**ppme1, Protein phosphatase methylesterase 1, Danio rerio**

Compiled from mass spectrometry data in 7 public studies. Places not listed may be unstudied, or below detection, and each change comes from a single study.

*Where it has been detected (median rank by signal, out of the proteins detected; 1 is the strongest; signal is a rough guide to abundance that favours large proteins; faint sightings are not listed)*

* embryo [no. 800 of 3800 (1 study)]
* ventricle [no. 2100 of 5000 (1 study)]
* atrium [no. 2200 of 5300 (1 study)]
* PAC2 cells [no. 2400 of 6400 (1 study)]
* eye [no. 1900 of 2700 (1 study)]
* sperm [no. 2600 of 4700 (1 study)]
* liver [no. 3100 of 5200 (1 study)]
* larval trunk [no. 3600 of 5700 (1 study)]